## Proteome of mouse NSC-34 motor neuron-like cells exposed to SOD1-G93A astrocyte secretome [1-263 of 6317]

NSC-34 is a mouse cell line made by fusing embryonic spinal cord motor neurons with neuroblastoma cells, and it can be partly differentiated toward a motor neuron-like state. The cells were differentiated and then incubated for 48 hours with conditioned medium (secretome) from cultured cortical astrocytes of SOD1-G93A mice, a model of amyotrophic lateral sclerosis (ALS). The study asked how astrocyte-derived factors, including the microRNA miR-146a, affect motor neurons.

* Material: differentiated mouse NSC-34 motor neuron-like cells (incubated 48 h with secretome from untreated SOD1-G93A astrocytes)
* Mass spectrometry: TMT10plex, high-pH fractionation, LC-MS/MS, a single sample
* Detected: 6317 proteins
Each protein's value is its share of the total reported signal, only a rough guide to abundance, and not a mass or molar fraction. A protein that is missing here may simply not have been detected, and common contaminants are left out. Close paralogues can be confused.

Microtubule-associated protein 1B (Map1b): 0.35%; Cytoplasmic dynein 1 heavy chain 1 (Dync1h1): 0.34%; Endoplasmin (Hsp90b1): 0.3%; ATP-citrate synthase (ACLY): 0.29%; Plectin (Plec): 0.29%; Elongation factor 2 (Eef2): 0.28%; Bifunctional glutamate/proline--tRNA ligase (Eprs1): 0.27%; Alanine--tRNA ligase, cytoplasmic (Aars1): 0.26%; Stress-70 protein, mitochondrial (Hspa9): 0.26%; Heat shock protein HSP 90-beta (Hsp90ab1): 0.26%; Peripherin (Prph): 0.26%; Fatty acid synthase (Fasn): 0.25%; Endoplasmic reticulum chaperone BiP (Hspa5): 0.25%; Spectrin alpha chain, non-erythrocytic 1 (SPTAN1): 0.24%; Leucine-rich PPR motif-containing protein, mitochondrial (Lrpprc): 0.24%.
Stress-induced-phosphoprotein 1 (Stip1): 0.23%; Heat shock cognate 71 kDa protein (Hspa8): 0.22%; Lon protease homolog, mitochondrial (Lonp1): 0.2%; Peptidyl-prolyl cis-trans isomerase A (Ppia): 0.2%; Mitochondrial 10-formyltetrahydrofolate dehydrogenase (Aldh1l2): 0.2%; Nucleolin (Ncl): 0.19%; Stalled ribosome sensor GCN1 (Gcn1): 0.19%; Heat shock 70 kDa protein 4 (HSPA4): 0.19%; T-complex protein 1 subunit epsilon (Cct5): 0.19%; Aconitate hydratase, mitochondrial (Aco2): 0.18%; Glycine--tRNA ligase (Gars1): 0.18%; DNA topoisomerase 2-alpha (Top2a): 0.17%; Protein RCC2 (Rcc2): 0.17%; Calnexin (Canx): 0.17%; T-complex protein 1 subunit gamma (Cct3): 0.17%.
Pyruvate kinase PKM (Pkm): 0.17%; E3 SUMO-protein ligase RanBP2 (Ranbp2): 0.17%; Arginine--tRNA ligase, cytoplasmic (Rars1): 0.17%; Tyrosine--tRNA ligase (YARS): 0.17%; T-complex protein 1 subunit theta (Cct8): 0.16%; Cullin-associated NEDD8-dissociated protein 1 (Cand1): 0.16%; ATP synthase F(1) complex subunit alpha, mitochondrial (Atp5f1a): 0.16%; UDP-glucose:glycoprotein glucosyltransferase 1 (Uggt1): 0.16%; Calreticulin (CALR): 0.16%; Isoleucine--tRNA ligase, cytoplasmic (Iars1): 0.16%; Eukaryotic translation initiation factor 3 subunit A (Eif3a): 0.15%; Spectrin beta chain, non-erythrocytic 1 (Sptbn1): 0.15%; Serine--tRNA ligase, cytoplasmic (Sars1): 0.15%; Heat shock protein HSP 90-alpha (Hsp90aa1): 0.15%; Threonine--tRNA ligase 1, cytoplasmic (Tars1): 0.14%.
Leucine--tRNA ligase, cytoplasmic (Lars1): 0.14%; Valine--tRNA ligase (VARS): 0.14%; DNA (cytosine-5)-methyltransferase 1 (Dnmt1): 0.14%; T-complex protein 1 subunit eta (CCT7): 0.14%; T-complex protein 1 subunit zeta (Cct6a): 0.14%; Myosin-9 (Myh9): 0.14%; Nucleoprotein TPR (Tpr): 0.14%; Neutral alpha-glucosidase AB (Ganab): 0.14%; 60S ribosomal protein L4 (RPL4): 0.14%; Microtubule-actin cross-linking factor 1 (MACF1): 0.13%; Heterogeneous nuclear ribonucleoprotein U (Hnrnpu): 0.13%; Nucleolar RNA helicase 2 (Ddx21): 0.13%; Dystonin (Dst): 0.13%; Prolyl endopeptidase (PREP): 0.13%; Alpha-enolase (Eno1): 0.12%.
ATP-dependent RNA helicase A (DHX9): 0.12%; Protein RRP5 homolog (Pdcd11): 0.12%; Staphylococcal nuclease domain-containing protein 1 (Snd1): 0.12%; Filamin-C (FLNC): 0.12%; Structural maintenance of chromosomes protein 2 (Smc2): 0.12%; Heterogeneous nuclear ribonucleoproteins A2/B1 (Hnrnpa2b1): 0.12%; Synaptic vesicle membrane protein VAT-1 homolog-like (Vat1l): 0.12%; Large ribosomal subunit protein uL18 (Rpl5): 0.12%; Pre-mRNA-processing-splicing factor 8 (Prpf8): 0.12%; Filamin, alpha (FLNA): 0.12%; Ubiquitin-activating enzyme E1, Chr X (UBA1): 0.12%; T-complex protein 1 subunit delta (Cct4): 0.12%; Histone H4 (Hist2h4): 0.12%; U5 small nuclear ribonucleoprotein 200 kDa helicase (Snrnp200): 0.12%; Transitional endoplasmic reticulum ATPase (Vcp): 0.12%.
Probable ATP-dependent RNA helicase DDX5 (Ddx5): 0.11%; Clathrin heavy chain (CLTC): 0.11%; Monofunctional C1-tetrahydrofolate synthase, mitochondrial (Mthfd1l): 0.11%; Hypoxia up-regulated protein 1 (Hyou1): 0.11%; Filamin-B (Flnb): 0.11%; D-3-phosphoglycerate dehydrogenase (Phgdh): 0.11%; MYB binding protein (P160) 1a, isoform CRA_b (MYBBP1A): 0.11%; Malate dehydrogenase, mitochondrial (Mdh2): 0.11%; Protein disulfide-isomerase A3 (Pdia3): 0.11%; Mitochondrial import receptor subunit TOM70 (Tomm70): 0.11%; E3 ubiquitin-protein ligase UBR4 (Ubr4): 0.11%; MICOS complex subunit MIC60 (IMMT): 0.11%; Talin-2 (TLN2): 0.11%; Serine hydroxymethyltransferase, mitochondrial (Shmt2): 0.11%; Talin-1 (Tln1): 0.11%.
Structural maintenance of chromosomes protein (SMC3): 0.11%; DNA replication licensing factor MCM6 (Mcm6): 0.11%; Tripeptidyl-peptidase 2 (Tpp2): 0.11%; DNA topoisomerase 1 (Top1): 0.1%; Eukaryotic translation initiation factor 5B (Eif5b): 0.1%; Proliferation-associated protein 2G4 (Pa2g4): 0.1%; Delta-1-pyrroline-5-carboxylate synthase (Aldh18a1): 0.1%; Annexin (ANXA6): 0.1%; Structural maintenance of chromosomes protein 1A (Smc1a): 0.1%; Lysine--tRNA ligase (KARS): 0.1%; Asparagine synthetase [glutamine-hydrolyzing] (Asns): 0.1%; Poly [ADP-ribose] polymerase (Parp1): 0.1%; Probable ubiquitin carboxyl-terminal hydrolase FAF-X (USP9X): 0.1%; Aspartate aminotransferase, mitochondrial (Got2): 0.1%; DNA damage-binding protein 1 (Ddb1): 0.1%.
Splicing factor 3B subunit 3 (Sf3b3): 0.1%; Elongation factor 1-gamma (EEF1G): 0.1%; Protein disulfide-isomerase (P4hb): 0.1%; Presequence protease, mitochondrial (Pitrm1): 0.099%; T-complex protein 1 subunit alpha (Tcp1): 0.099%; 60 kDa heat shock protein, mitochondrial (Hspd1): 0.099%; SWI/SNF-related matrix-associated actin-dependent regulator of chromatin subfamily A member 5 (Smarca5): 0.098%; E-selectin ligand 1 (GLG1): 0.098%; Large ribosomal subunit protein uL3 (Rpl3): 0.096%; Structural maintenance of chromosomes protein (SMC4): 0.095%; Chromodomain-helicase-DNA-binding protein 4 (CHD4): 0.095%; Elongation factor 1-alpha 1 (Eef1a1): 0.094%; RNA cytosine C(5)-methyltransferase NSUN2 (Nsun2): 0.094%; ATP synthase F(1) complex catalytic subunit beta, mitochondrial (Atp5f1b): 0.093%; T-complex protein 1 subunit beta (Cct2): 0.093%.
Ubiquitin carboxyl-terminal hydrolase isozyme L1 (Uchl1): 0.093%; Coatomer subunit alpha (Copa): 0.093%; High mobility group protein B2 (Hmgb2): 0.092%; Aspartate aminotransferase, cytoplasmic (Got1): 0.092%; NADPH--cytochrome P450 reductase (Por): 0.092%; ADP/ATP translocase 1 (Slc25a4): 0.092%; Cyclin-dependent kinase 1 (Cdk1): 0.092%; Signal recognition particle receptor subunit alpha (Srpra): 0.091%; Lupus La protein homolog (Ssb): 0.091%; Heterogeneous nuclear ribonucleoprotein U-like protein 2 (Hnrnpul2): 0.09%; Mitochondrial import inner membrane translocase subunit TIM44 (Timm44): 0.09%; Transketolase (Tkt): 0.09%; Small ribosomal subunit protein eS1 (Rps3a): 0.089%; Multifunctional protein CAD (Cad): 0.089%; Nuclear pore complex protein Nup93 (Nup93): 0.089%.
SEC23-interacting protein (SEC23IP): 0.088%; L-lactate dehydrogenase (LDHA): 0.088%; Small ribosomal subunit protein eS4 (Rps4x): 0.088%; Transport and Golgi organization protein 1 homolog (Mia3): 0.087%; Small ribosomal subunit protein uS3 (Rps3): 0.086%; FACT complex subunit SPT16 (SUPT16): 0.085%; Elongation factor G, mitochondrial (Gfm1): 0.084%; Crmp1 protein (CRMP1): 0.084%; Trifunctional purine biosynthetic protein adenosine-3 (Gart): 0.084%; Citrate synthase, mitochondrial (Cs): 0.084%; Transaldolase (Taldo1): 0.083%; Superoxide dismutase [Cu-Zn] (Sod1): 0.083%; Nuclear migration protein nudC (Nudc): 0.083%; 14-3-3 protein gamma (YWHAG): 0.083%; 14-3-3 protein zeta/delta (Ywhaz): 0.083%.
Heterogeneous nuclear ribonucleoprotein L (HNRNPL): 0.083%; Argininosuccinate lyase (Asl): 0.083%; Methionine--tRNA ligase, cytoplasmic (MARS): 0.083%; Eukaryotic translation initiation factor 3 subunit C (Eif3c): 0.083%; Malate dehydrogenase, cytoplasmic (Mdh1): 0.082%; DNA topoisomerase 2-beta (Top2b): 0.081%; Cold shock domain-containing protein E1 (CSDE1): 0.081%; Structural maintenance of chromosomes flexible hinge domain-containing protein 1 (Smchd1): 0.081%; Thimet oligopeptidase (THOP1): 0.081%; U1 small nuclear ribonucleoprotein 70 kDa (Snrnp70): 0.08%; Heterogeneous nuclear ribonucleoprotein K (HNRNPK): 0.08%; Large ribosomal subunit protein eL6 (Rpl6): 0.079%; 14-3-3 protein theta (YWHAQ): 0.079%; Protein disulfide-isomerase A4 (PDIA4): 0.079%; Tyrosine-protein kinase BAZ1B (Baz1b): 0.079%.
DnaJ homolog subfamily C member 7 (Dnajc7): 0.079%; ATP synthase subunit gamma (ATP5C1): 0.079%; Cysteine--tRNA ligase, cytoplasmic (Cars1): 0.079%; Small ribosomal subunit protein uS4 (Rps9): 0.078%; Transferrin receptor protein 1 (TFRC): 0.078%; Protein Vdac3-ps1 (VDAC3): 0.078%; High density lipoprotein (HDL) binding protein, isoform CRA_d (HDLBP): 0.077%; Dihydropyrimidinase-related protein 3 (DPYSL3): 0.077%; Glucose-6-phosphate isomerase (Gpi): 0.077%; Insulin-degrading enzyme (IDE): 0.077%; Exportin-1 (Xpo1): 0.077%; Protein Nup205 (NUP205): 0.076%; Rab GDP dissociation inhibitor alpha (Gdi1): 0.076%; Peptidyl-prolyl cis-trans isomerase D (Ppid): 0.076%; Poly(U)-binding-splicing factor PUF60 (Puf60): 0.076%.
Large ribosomal subunit protein eL14 (Rpl14): 0.076%; Alkaline phosphatase, tissue-nonspecific isozyme (Alpl): 0.076%; Prohibitin-2 (Phb2): 0.076%; Heat shock protein 75 kDa, mitochondrial (Trap1): 0.076%; Asparagine--tRNA ligase, cytoplasmic (Nars1): 0.075%; Inosine-5'-monophosphate dehydrogenase 2 (Impdh2): 0.075%; 60S acidic ribosomal protein P0 (E9Q070): 0.075%; 10 kDa heat shock protein, mitochondrial (HSPE1): 0.074%; ATP-dependent RNA helicase DDX1 (Ddx1): 0.074%; Heterogeneous nuclear ribonucleoproteins C1/C2 (Hnrnpc): 0.074%; Peptidyl-prolyl cis-trans isomerase FKBP4 (Fkbp4): 0.073%; Cytoskeleton-associated protein 5 (CKAP5): 0.073%; N-alpha-acetyltransferase 15, NatA auxiliary subunit (NAA15): 0.073%; 26S proteasome non-ATPase regulatory subunit 1 (Psmd1): 0.072%; B-cell receptor-associated protein 31 (Bcap31): 0.072%.
26S proteasome non-ATPase regulatory subunit 3 (Psmd3): 0.072%; ATP-binding cassette sub-family E member 1 (Abce1): 0.071%; Transcription intermediary factor 1-beta (Trim28): 0.071%; Non-POU domain-containing octamer-binding protein (Nono): 0.071%; Ran GTPase-activating protein 1 (Rangap1): 0.071%; 26S proteasome non-ATPase regulatory subunit 2 (PSMD2): 0.071%; Unconventional myosin-Va (MYO5A): 0.071%; E3 ubiquitin-protein ligase RNF213 (Rnf213): 0.071%; Proteasome adapter and scaffold protein ECM29 (Ecpas): 0.07%; HEAT repeat containing 1 (HEATR1): 0.07%; Splicing factor, proline- and glutamine-rich (Sfpq): 0.07%; Tubulin polymerization-promoting protein family member 3 (Tppp3): 0.07%; Heterogeneous nuclear ribonucleoprotein A/B (HNRNPAB): 0.07%; Glucose-6-phosphate 1-dehydrogenase (G6PDX): 0.07%; Early endosome antigen 1 (Eea1): 0.07%.
Regulator of nonsense transcripts 1 (Upf1): 0.069%; Bifunctional purine biosynthesis protein ATIC (Atic): 0.069%; Eukaryotic translation initiation factor 3 subunit B (Eif3b): 0.069%; Secretogranin-1 (Chgb): 0.069%; DNA replication licensing factor MCM4 (Mcm4): 0.069%; Protein Mdn1 (MDN1): 0.069%; Small subunit processome component 20 homolog (UTP20): 0.069%; Mrto4 protein (MRTO4): 0.069%; N-alpha-acetyltransferase 25, NatB auxiliary subunit (Naa25): 0.069%; Elongation factor Tu, mitochondrial (Tufm): 0.069%; Far upstream element-binding protein 1 (FUBP1): 0.068%; Dihydrolipoyl dehydrogenase, mitochondrial (Dld): 0.068%; Protein disulfide-isomerase A6 (PDIA6): 0.067%; Eukaryotic translation initiation factor 4 gamma 1 (EIF4G1): 0.066%; Heterogeneous nuclear ribonucleoprotein A3 (HNRNPA3): 0.066%.
Importin subunit beta-1 (Kpnb1): 0.066%; Nuclear mitotic apparatus protein 1 (Numa1): 0.066%; Long-chain-fatty-acid--CoA ligase 4 (Acsl4): 0.066%; DNA replication licensing factor MCM5 (Mcm5): 0.066%; Prohibitin 1 (Phb1): 0.066%; Phenylalanine--tRNA ligase beta subunit (Farsb): 0.066%; Large ribosomal subunit protein eL21 (Rpl21): 0.066%; 40S ribosomal protein S16 (RPS16): 0.065%; DNA replication licensing factor MCM2 (Mcm2): 0.065%; Exosome RNA helicase MTR4 (Mtrex): 0.065%; DNA replication licensing factor MCM3 (Mcm3): 0.065%; Protein Golgb1 (GOLGB1): 0.064%; Large ribosomal subunit protein uL2 (Rpl8): 0.064%; 26S protease regulatory subunit 6A (PSMC3): 0.064%; Histone H2AX (H2ax): 0.064%.
Hsc70-interacting protein (St13): 0.064%; Heterogeneous nuclear ribonucleoprotein A1 (HNRNPA1): 0.064%; E3 ubiquitin-protein ligase HUWE1 (HUWE1): 0.064%; Phosphoglycerate kinase 1 (Pgk1): 0.064%; Coatomer subunit beta' (Copb2): 0.064%; Cytosol aminopeptidase (Lap3): 0.064%; Ubiquitin carboxyl-terminal hydrolase 15 (Usp15): 0.063%; Exportin-2 (Cse1l): 0.063%; Heterogeneous nuclear ribonucleoprotein R (HNRNPR): 0.063%; Large ribosomal subunit protein uL13 (Rpl13a): 0.063%; Aspartate--tRNA ligase, cytoplasmic (Dars1): 0.063%; Nucleolar protein 56 (Nop56): 0.063%; Protein Gm20425 (GM20425): 0.063%; CCR4-NOT transcription complex subunit 1 (Cnot1): 0.063%; Phosphoserine aminotransferase (PSAT1): 0.063%.
Cytochrome b-c1 complex subunit 2, mitochondrial (Uqcrc2): 0.063%; RuvB-like helicase (RUVBL2): 0.062%; Prelamin-A/C (Lmna): 0.062%; eIF5-mimic protein 1 (Bzw2): 0.062%; Isocitrate dehydrogenase [NAD] subunit alpha, mitochondrial (Idh3a): 0.062%; Polyadenylate-binding protein 1 (Pabpc1): 0.062%; Non-selective voltage-gated ion channel VDAC1 (Vdac1): 0.062%; General vesicular transport factor p115 (Uso1): 0.062%.

The neuronal cytoskeletal proteins MAP1B and peripherin rank near the top. Many cytoplasmic aminoacyl-tRNA synthetases and CCT chaperonin subunits rank highly, and so do topoisomerase 2-alpha and DNMT1, which reflect the dividing, hybrid nature of the line.